DMPK – Myotonin-protein kinase, Homo sapiens

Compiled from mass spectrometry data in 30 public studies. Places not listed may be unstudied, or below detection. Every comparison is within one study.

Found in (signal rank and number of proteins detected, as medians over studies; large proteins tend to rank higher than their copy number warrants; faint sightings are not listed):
femoral artery	#700 of 3600 (1 study)
colon submucosa/wall	#1600 of 3000 (1 study)
left ventricle	#2500 of 6200 (3 studies, 2300 to 3100)
myocardium	#1700 of 2800 (1 study)
heart left ventricle	#2800 of 6800 (2 studies, 2800 to 2900)
left atrium	#2700 of 5300 (1 study)
interventricular septum	#2900 of 5400 (1 study)
right atrium	#3000 of 5200 (2 studies, 2700 to 3200)
skeletal muscle	#3100 of 5100 (1 study)
heart	#2900 of 4300 (2 studies)
thoracic aorta	#3800 of 6800 (1 study)
mobilized peripheral blood CD34+ cells	#5100 of 8300 (1 study)
293T cells	#5100 of 7600 (1 study)
293T cells (Homo sapiens with Severe acute respiratory syndrome coronavirus 2)	#5200 of 7600 (1 study)
SH-SY5Y cells	#5500 of 8400 (1 study)

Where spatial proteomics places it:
mitochondrion	NCI-H2009 cells
endoplasmic reticulum	SGBS adipocytes

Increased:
adrenal gland tissue from children; adrenocortical tumour vs normal adrenal tissue: 1.6-fold (n=32)
human HCT-116 colon cancer cells; CB039 (24 h) vs DMSO: 1.6-fold (n=4)
human HCT-116 colon cancer cells; CB093 (24 h) vs DMSO: 1.5-fold (n=4)
proliferative early-passage human IMR90 lung fibroblasts; Inflachromene (5 days) vs untreated: quantified only in Inflachromene (n=3)
human IMR90 lung fibroblasts; replicative senescence vs proliferative, both treated with 8 uM Bortezomib for 4 h: 1.8-fold (n=4)
human iPSC-derived cardiomyocytes; day 60 vs day 5 of maturation, wild type: quantified only in WT day 60 flat (n=3)
immortalized human KM155C25 skeletal muscle satellite cells; differentiation day 2 (48 h) vs proliferating myoblasts (day -1): 1.7-fold (n=3)
immortalized human KM155C25 skeletal muscle satellite cells; differentiation day 3 (72 h) vs proliferating myoblasts (day -1): 2.4-fold (n=3)
immortalized human KM155C25 skeletal muscle satellite cells; differentiation day 4 (96 h) vs proliferating myoblasts (day -1): 3.2-fold (n=3)
primary human myotubes differentiated in culture from skeletal muscle myoblasts in serum-free medium; IGF1 supplementation vs none, day 3 of differentiation: 2.1-fold (n=4)
primary human myotubes differentiated in culture from skeletal muscle myoblasts in serum-free medium; day 10 vs day 1 of differentiation, without IGF1: 4.8-fold (n=4)
primary human myotubes differentiated in culture from skeletal muscle myoblasts in serum-free medium; day 10 vs day 1 of differentiation, with IGF1: 8.2-fold (n=4)
human PANC-1 pancreatic cancer cells; RMC-7977 (168 h) vs DMSO: quantified only in RASi 168 h (n=3)
right ventricular myocardium of human hearts; HFrEF with right ventricular dysfunction vs non-failing donor hearts: 2.4-fold (n=10)
vastus lateralis skeletal muscle of adult men; long-term endurance training vs untrained, in men: 1.3-fold (n=9)

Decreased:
human induced pluripotent stem cells 201B7 vs human dermal fibroblasts HDF1388 in culture; iPSC 201B7 vs parental dermal fibroblasts: quantified only in Fibroblasts (n=3)
in vitro differentiated human SGBS adipocytes; rosiglitazone vs DMSO (8 days): 1.8-fold (n=3)
in vitro differentiated human SGBS adipocytes; 10 µM TBBPA vs DMSO (8 days): 2.3-fold (n=4)
in vitro differentiated human SGBS adipocytes; 10 µM TCBPA vs DMSO (8 days): 1.7-fold (n=4)
human SH-SY5Y neuroblastoma cells; differentiation for 10 days vs undifferentiated, wild type: 1.6-fold (n=3)